Title: Os07g0664300 protein (Os07g0664300), Oryza sativa

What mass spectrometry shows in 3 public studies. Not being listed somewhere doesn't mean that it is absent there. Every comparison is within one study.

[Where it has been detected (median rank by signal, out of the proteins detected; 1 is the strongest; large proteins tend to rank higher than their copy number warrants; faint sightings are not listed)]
- leaf; rank 540 of 7800 (3 studies, 98 to 1700)
- seed; rank 3000 of 6000 (1 study)

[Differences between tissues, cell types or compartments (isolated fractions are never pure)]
- seed vs leaf, in Oryza sativa: 6.9x lower (n=3)